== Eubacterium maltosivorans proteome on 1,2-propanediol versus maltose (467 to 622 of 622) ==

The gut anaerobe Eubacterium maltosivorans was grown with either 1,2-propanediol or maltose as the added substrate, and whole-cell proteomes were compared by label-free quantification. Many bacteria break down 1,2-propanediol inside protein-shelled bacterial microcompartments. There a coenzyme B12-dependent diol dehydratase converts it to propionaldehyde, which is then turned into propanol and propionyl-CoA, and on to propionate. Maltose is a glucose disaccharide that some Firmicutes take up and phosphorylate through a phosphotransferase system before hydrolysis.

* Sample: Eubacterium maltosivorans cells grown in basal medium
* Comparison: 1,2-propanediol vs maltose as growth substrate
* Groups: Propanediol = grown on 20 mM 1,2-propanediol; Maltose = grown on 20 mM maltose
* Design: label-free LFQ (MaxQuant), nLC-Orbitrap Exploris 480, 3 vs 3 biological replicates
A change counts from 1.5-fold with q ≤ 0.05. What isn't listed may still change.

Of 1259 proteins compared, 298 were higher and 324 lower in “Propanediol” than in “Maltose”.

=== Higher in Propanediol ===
sensor histidine kinase (QCT70070.1): 1.7-fold, 3/3 agree; YbhB/YbcL family Raf kinase inhibitor-like protein (QCT72167.1): 1.7-fold, 3/3 agree; QCT70607.1: 1.7-fold, 3/3 agree; hypothetical protein CPZ25_006050 (QCT70908.1): 1.7-fold, 3/3 agree; preprotein translocase subunit SecA (QCT73223.1): 1.7-fold, 3/3 agree; acyl-CoA dehydrogenase (QCT69936.1): 1.7-fold, 3/3 agree; polyphosphate:AMP phosphotransferase (QCT69941.1): 1.7-fold, 3/3 agree; adenylosuccinate lyase (QCT71303.1): 1.7-fold, 3/3 agree; TetR/AcrR family transcriptional regulator (QCT70965.1): 1.7-fold, 2/2 agree; excinuclease ABC subunit UvrA (QCT71216.1): 1.7-fold, 3/3 agree; FAD-dependent oxidoreductase (QCT72224.1): 1.7-fold, 3/3 agree; 30S ribosomal protein S6 (QCT72236.1): 1.7-fold, 3/3 agree; thiamine pyrophosphate-dependent dehydrogenase E1 component subunit alpha (QCT71386.1): 1.7-fold, 3/3 agree; zinc transporter (QCT73695.1): 1.7-fold, 3/3 agree; glutamine-hydrolyzing GMP synthase (QCT71381.1): 1.7-fold, 3/3 agree; thioredoxin-dependent thiol peroxidase (QCT73417.1): 1.7-fold, 3/3 agree; HD domain-containing protein (QCT72995.1): 1.7-fold, 3/3 agree; bifunctional diguanylate cyclase/phosphodiesterase (QCT72261.1): 1.7-fold, 3/3 agree; co-chaperone GroES (QCT73116.1): 1.7-fold, 3/3 agree; nickel-dependent lactate racemase (QCT73238.1): 1.7-fold, 3/3 agree; dTDP-4-dehydrorhamnose reductase (QCT71601.1): 1.7-fold, 3/3 agree.
ABC transporter ATP-binding protein (QCT70017.1): 1.7-fold, 3/3 agree; undecaprenyldiphospho-muramoylpentapeptide beta-N-acetylglucosaminyltransferase (QCT70696.1): 1.7-fold, 3/3 agree; methyltransferase domain-containing protein (QCT71595.1): 1.7-fold, 3/3 agree; CRISPR-associated endoribonuclease Cas6 (QCT73664.1): 1.7-fold, 3/3 agree; serine hydroxymethyltransferase (QCT70995.1): 1.7-fold, 3/3 agree; thymidylate synthase (FAD) (QCT71147.1): 1.6-fold, 3/3 agree; hypothetical protein CPZ25_000805 (QCT69904.1): 1.6-fold, 3/3 agree; DUF2284 domain-containing protein (QCT72579.1): 1.6-fold, 3/3 agree; cell division protein FtsQ (QCT70695.1): 1.6-fold, 3/3 agree; ribosome biogenesis GTPase YlqF (QCT73539.1): 1.6-fold, 3/3 agree; dipeptide ABC transporter ATP-binding protein (QCT71298.1): 1.6-fold, 3/3 agree; ABC transporter ATP-binding protein (QCT73326.1): 1.6-fold, 3/3 agree; branched-chain amino acid aminotransferase (QCT72079.1): 1.6-fold, 3/3 agree; DUF3578 domain-containing protein (QCT71405.1): 1.6-fold, 3/3 agree; formylmethanofuran dehydrogenase (QCT70465.1): 1.6-fold, 3/3 agree; DegV family protein (QCT73248.1): 1.6-fold, 3/3 agree; phosphate ABC transporter ATP-binding protein (QCT70893.1): 1.6-fold, 3/3 agree; toxic anion resistance protein (QCT69797.1): 1.6-fold, 3/3 agree; iron(III) dicitrate-binding protein (QCT70097.1): 1.6-fold, 3/3 agree; YjbQ family protein (QCT70510.1): 1.6-fold, 3/3 agree; alcohol dehydrogenase (QCT70028.1): 1.6-fold, 3/3 agree.
5,10-methylenetetrahydrofolate reductase (QCT70564.1): 1.6-fold, 3/3 agree; bifunctional hydroxymethylpyrimidine kinase/phosphomethylpyrimidine kinase (QCT71047.1): 1.6-fold, 3/3 agree; bifunctional oligoribonuclease/PAP phosphatase NrnA (QCT70660.1): 1.6-fold, 3/3 agree; ABC transporter permease (QCT71597.1): 1.6-fold, 3/3 agree; alpha-ketoacid dehydrogenase subunit beta (QCT71385.1): 1.6-fold, 3/3 agree; ribosome silencing factor (QCT73586.1): 1.6-fold, 3/3 agree; translational GTPase TypA (QCT71701.1): 1.6-fold, 3/3 agree; DNA polymerase I (QCT73053.1): 1.6-fold, 3/3 agree; translation initiation factor IF-2 (QCT70662.1): 1.6-fold, 3/3 agree; glycosyltransferase (QCT72487.1): 1.6-fold, 3/3 agree; DUF2207 domain-containing protein (QCT72853.1): 1.5-fold, 3/3 agree; ABC transporter ATP-binding protein (QCT70785.1): 1.5-fold, 3/3 agree; DegV family protein (QCT72598.1): 1.5-fold, 3/3 agree; glutaminase (QCT70635.1): 1.5-fold, 3/3 agree; pirin family protein (QCT70480.1): 1.5-fold, 3/3 agree; endonuclease MutS2 (QCT70990.1): 1.5-fold, 3/3 agree; UDP-N-acetylmuramoyl-tripeptide--D-alanyl-D-alanine ligase (QCT70700.1): 1.5-fold, 3/3 agree; hypothetical protein CPZ25_017090 (QCT72969.1): 1.5-fold, 3/3 agree; precorrin-2 C(20)-methyltransferase (QCT72899.1): 1.5-fold, 3/3 agree; glutamine synthetase type III (QCT71878.1): 1.5-fold, 3/3 agree; threonine--tRNA ligase (QCT70435.1): 1.5-fold, 3/3 agree.
DegV family protein (QCT72692.1): 1.5-fold, 3/3 agree; nucleotide sugar dehydrogenase (QCT71196.1): 1.5-fold, 3/3 agree; phosphoesterase (QCT72227.1): 1.5-fold, 3/3 agree; GGDEF domain-containing protein (QCT73083.1): 1.5-fold, 3/3 agree; cysteine desulfurase NifS (QCT71456.1): 1.5-fold, 3/3 agree; alpha/beta hydrolase (QCT73354.1): 1.5-fold, 3/3 agree.

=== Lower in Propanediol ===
translation initiation factor IF-1 (QCT71716.1): 1.9-fold, 3/3 agree; chorismate mutase (QCT72865.1): 1.9-fold, 2/2 agree; 50S ribosomal protein L27 (QCT70060.1): 1.9-fold, 3/3 agree; cytidylate kinase-like family protein (QCT70897.1): 1.9-fold, 3/3 agree; selenide, water dikinase SelD (QCT73598.1): 1.9-fold, 3/3 agree; rubrerythrin family protein (QCT72857.1): 1.9-fold, 3/3 agree; N-acetyltransferase (QCT71184.1): 1.9-fold, 3/3 agree; peptidylprolyl isomerase (QCT70985.1): 1.9-fold, 3/3 agree; KH domain-containing protein (QCT73533.1): 1.9-fold, 3/3 agree; type I restriction endonuclease subunit R (QCT72184.1): 1.9-fold, 3/3 agree; PAS domain S-box protein (QCT72275.1): 1.8-fold, 3/3 agree; GGGtGRT protein (QCT72886.1): 1.8-fold, 3/3 agree; 50S ribosomal protein L17 (QCT71710.1): 1.8-fold, 3/3 agree; 50S ribosomal protein L2 (QCT71736.1): 1.8-fold, 3/3 agree.
XdhC/CoxI family protein (QCT70612.1): 1.8-fold, 3/3 agree; ketoacyl-ACP synthase III (QCT70005.1): 1.8-fold, 3/3 agree; 30S ribosomal protein S8 (QCT71725.1): 1.8-fold, 3/3 agree; hypothetical protein CPZ25_001575 (QCT70052.1): 1.8-fold, 3/3 agree; 50S ribosomal protein L13 (QCT71706.1): 1.8-fold, 3/3 agree; hypothetical protein CPZ25_014630 (QCT72511.1): 1.8-fold, 3/3 agree; SMC-Scp complex subunit ScpB (QCT70685.1): 1.8-fold, 3/3 agree; XRE family transcriptional regulator (QCT70780.1): 1.8-fold, 3/3 agree; hypothetical protein CPZ25_014185 (QCT72430.1): 1.7-fold, 3/3 agree; XRE family transcriptional regulator (QCT72907.1): 1.7-fold, 3/3 agree; 4Fe-4S dicluster domain-containing protein (QCT72979.1): 1.7-fold, 3/3 agree; PRD domain-containing protein (QCT73572.1): 1.7-fold, 3/3 agree; RNA polymerase sigma-54 factor (QCT72833.1): 1.7-fold, 3/3 agree; molybdopterin biosynthesis protein (QCT69852.1): 1.7-fold, 3/3 agree.
GntR family transcriptional regulator (QCT70167.1): 1.7-fold, 3/3 agree; ATP-binding protein (QCT70173.1): 1.7-fold, 3/3 agree; YebC/PmpR family DNA-binding transcriptional regulator (QCT70807.1): 1.7-fold, 3/3 agree; aspartate ammonia-lyase (QCT72127.1): 1.7-fold, 3/3 agree; serine acetyltransferase (QCT70738.1): 1.7-fold, 3/3 agree; polysaccharide pyruvyl transferase family protein (QCT71198.1): 1.7-fold, 3/3 agree; TetR/AcrR family transcriptional regulator (QCT70915.1): 1.7-fold, 3/3 agree; RpiB/LacA/LacB family sugar-phosphate isomerase (QCT72493.1): 1.7-fold, 3/3 agree; dihydrolipoyl dehydrogenase (QCT71383.1): 1.7-fold, 3/3 agree; DNA helicase PcrA (QCT73059.1): 1.7-fold, 3/3 agree; hypothetical protein CPZ25_008915 (QCT71445.1): 1.7-fold, 3/3 agree; elongation factor P (QCT73364.1): 1.7-fold, 3/3 agree; DUF3786 domain-containing protein (QCT69806.1): 1.7-fold, 3/3 agree; hypothetical protein CPZ25_008390 (QCT71348.1): 1.7-fold, 3/3 agree.
transglutaminase (QCT71269.1): 1.7-fold, 3/3 agree; 4Fe-4S dicluster domain-containing protein (QCT72985.1): 1.7-fold, 3/3 agree; bifunctional adenosylcobinamide kinase/adenosylcobinamide-phosphate guanylyltransferase (QCT72921.1): 1.7-fold, 3/3 agree; beta-ketoacyl-[acyl-carrier-protein] synthase II (QCT70010.1): 1.7-fold, 3/3 agree; amidophosphoribosyltransferase (QCT70677.1): 1.6-fold, 3/3 agree; HPr family phosphocarrier protein (QCT72423.1): 1.6-fold, 3/3 agree; LD-carboxypeptidase (QCT72157.1): 1.6-fold, 3/3 agree; hypothetical protein CPZ25_016400 (QCT72834.1): 1.6-fold, 3/3 agree; 30S ribosomal protein S12 (QCT71855.1): 1.6-fold, 3/3 agree; 50S ribosomal protein L6 (QCT71724.1): 1.6-fold, 3/3 agree; DNA polymerase III subunit gamma/tau (QCT72929.1): 1.6-fold, 3/3 agree; XRE family transcriptional regulator (QCT72444.1): 1.6-fold, 3/3 agree; hypothetical protein CPZ25_000270 (QCT69800.1): 1.6-fold, 3/3 agree; YgeY family selenium metabolism-linked hydrolase (QCT70625.1): 1.6-fold, 3/3 agree.
phosphomethylpyrimidine synthase ThiC (QCT71050.1): 1.6-fold, 3/3 agree; phosphoribosylamine--glycine ligase (QCT71316.1): 1.6-fold, 3/3 agree; hypothetical protein CPZ25_016670 (QCT72887.1): 1.6-fold, 3/3 agree; fructose-1,6-bisphosphate aldolase, class II (QCT72905.1): 1.6-fold, 3/3 agree; hypothetical protein CPZ25_018520 (QCT73222.1): 1.6-fold, 3/3 agree; butyryl-CoA:acetate CoA-transferase (QCT73558.1): 1.6-fold, 3/3 agree; 50S ribosomal protein L29 (QCT71731.1): 1.6-fold, 3/3 agree; EF2563 family selenium-dependent molybdenum hydroxylase system protein (QCT70617.1): 1.6-fold, 3/3 agree; elongation factor G (QCT72943.1): 1.6-fold, 3/3 agree; sensor histidine kinase KdpD (QCT69965.1): 1.6-fold, 3/3 agree; DUF362 domain-containing protein (QCT71011.1): 1.6-fold, 3/3 agree; cyclase family protein (QCT69934.1): 1.6-fold, 3/3 agree; peptidylprolyl isomerase (QCT71495.1): 1.6-fold, 3/3 agree; 2-C-methyl-D-erythritol 4-phosphate cytidylyltransferase (QCT71393.1): 1.6-fold, 3/3 agree.
type I methionyl aminopeptidase (QCT71717.1): 1.6-fold, 3/3 agree; V-type ATP synthase subunit A (QCT73591.1): 1.6-fold, 3/3 agree; bifunctional phosphoribosylaminoimidazolecarboxamide formyltransferase/IMP cyclohydrolase PurH (QCT71317.1): 1.6-fold, 3/3 agree; putative aminohydrolase SsnA (QCT70628.1): 1.6-fold, 3/3 agree; competence protein TfoX (QCT73377.1): 1.5-fold, 3/3 agree; ATP phosphoribosyltransferase regulatory subunit (QCT72016.1): 1.5-fold, 3/3 agree; hypothetical protein CPZ25_009675 (QCT71581.1): 1.5-fold, 3/3 agree; GTP pyrophosphokinase family protein (QCT69795.1): 1.5-fold, 3/3 agree; indolepyruvate ferredoxin oxidoreductase subunit alpha (QCT70292.1): 1.5-fold, 3/3 agree; V-ATPase E-subunit VatE (QCT73597.1): 1.5-fold, 3/3 agree; DNA repair exonuclease (QCT72975.1): 1.5-fold, 3/3 agree; chromosomal replication initiator protein DnaA (QCT72252.1): 1.5-fold, 3/3 agree; anaerobic ribonucleoside triphosphate reductase (QCT73236.1): 1.5-fold, 3/3 agree; glucose-1-phosphate adenylyltransferase (QCT71609.1): 1.5-fold, 3/3 agree.
glycerol kinase (QCT73544.1): 1.5-fold, 3/3 agree; [FeFe] hydrogenase H-cluster radical SAM maturase HydG (QCT71143.1): 1.5-fold, 3/3 agree; histidine--tRNA ligase (QCT71749.1): 1.5-fold, 3/3 agree.